KRT72, Keratin, type II cytoskeletal 72 in Homo sapiens

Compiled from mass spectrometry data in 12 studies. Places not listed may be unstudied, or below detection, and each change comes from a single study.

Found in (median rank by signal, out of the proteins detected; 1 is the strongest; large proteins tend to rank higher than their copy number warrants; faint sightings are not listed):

• hair shaft	rank 77 of 440 (1 study)
• esophageal epithelium	rank 310 of 2500 (1 study)
• oral squamous cell carcinoma	rank 580 of 4600 (1 study)
• skin	rank 890 of 3700 (3 studies, 67 to 2100)
• epidermis	rank 540 of 1000 (1 study)
• skin organoid epidermis	rank 2100 of 7100 (1 study)
• esophagus	rank 1800 of 3800 (2 studies, 1000 to 2700)
• HaCaT cells	rank 2500 of 3900 (1 study)
• N/TERT-1 keratinocytes	rank 4200 of 6900 (1 study)

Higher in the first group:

• abrocitinib 4 weeks vs before treatment, lesional skin — skin tape strips from adults with moderate-to-severe atopic dermatitis, abrocitinib arm — 2.9-fold (n=11)